== Small molecules annotated in a cow's-milk yogurt drink ==

A yogurt drink was analysed in a global foodomics survey of beverages. Yogurt is milk fermented by lactic acid bacteria. The sample was extracted with ethanol and run on reversed-phase liquid chromatography with positive-mode tandem mass spectrometry, and compounds were named by matching their fragment spectra to reference libraries.

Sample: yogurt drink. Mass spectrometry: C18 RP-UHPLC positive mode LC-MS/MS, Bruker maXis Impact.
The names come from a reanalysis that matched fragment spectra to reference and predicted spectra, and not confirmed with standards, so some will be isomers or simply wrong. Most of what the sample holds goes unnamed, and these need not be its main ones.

Glycerophosphocholine; Indolelactic acid; Phenylalanine; Tryptophan; Tyrosyl-proline.

Glycerophosphocholine is a known constituent of milk. Indolelactic acid is a tryptophan metabolite made by lactic acid bacteria. Tyrosyl-proline is a small peptide consistent with casein breakdown during fermentation.